**uev-1 Ubiquitin-conjugating enzyme E2 variant 1 in Caenorhabditis elegans**

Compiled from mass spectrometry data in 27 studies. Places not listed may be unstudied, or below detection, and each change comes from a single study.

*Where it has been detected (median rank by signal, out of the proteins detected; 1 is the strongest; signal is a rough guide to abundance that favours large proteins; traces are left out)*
L4 larva | rank 560 of 6000 (1 study)
whole body | rank 660 of 5100 (7 studies, 380 to 1200)
larva | rank 780 of 3300 (1 study)
whole organism | rank 890 of 4100 (6 studies, 350 to 2400)
dauer larva | rank 820 of 3100 (1 study)
embryo | rank 750 of 1900 (1 study)
whole animal | rank 1200 of 4700 (4 studies, 770 to 1500)
whole worm | rank 700 of 1400 (1 study)
adult worm | rank 850 of 2100 (1 study)
young adult | rank 1400 of 5200 (2 studies, 1300 to 1400)
gonad | rank 1000 of 2500 (1 study)
gravid adult | rank 1300 of 3400 (1 study)
intestine | rank 1100 of 2100 (1 study)

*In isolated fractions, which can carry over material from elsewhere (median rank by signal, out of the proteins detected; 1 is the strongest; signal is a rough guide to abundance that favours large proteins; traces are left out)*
L4 larva, mitochondria | rank 780 of 5900 (1 study)
whole-animal lysate, soluble fraction | rank 730 of 4000 (1 study)

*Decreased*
insoluble protein aggregates from Caenorhabditis elegans; day 6 vs day 0, wild type: 2.5× (n=3)

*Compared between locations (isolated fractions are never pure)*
Caenorhabditis elegans; gonad vs intestine, tissue pooled from five worms: 1.9× higher (n=4)